# Lrrc39, Leucine-rich repeat-containing protein 39 in Rattus norvegicus

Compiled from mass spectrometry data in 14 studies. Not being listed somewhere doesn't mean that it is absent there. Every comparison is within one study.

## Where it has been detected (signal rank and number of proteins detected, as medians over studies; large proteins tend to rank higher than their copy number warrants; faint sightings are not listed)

heart ventricle [rank 1200 of 2100 (1 study)]
heart [rank 1900 of 4300 (8 studies, middle half 1600 to 2200)]
heart left ventricle [rank 1900 of 3400 (3 studies, 1300 to 2600)]

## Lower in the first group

Tbx18 transduction vs GFP transduction, in neonatal rat ventricular myocytes in culture: 1.4-fold (n=5)

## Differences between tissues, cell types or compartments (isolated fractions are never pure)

skeletal muscle vs liver, both fresh frozen, in Rattus norvegicus: quantified only in muscle frozen (n=4)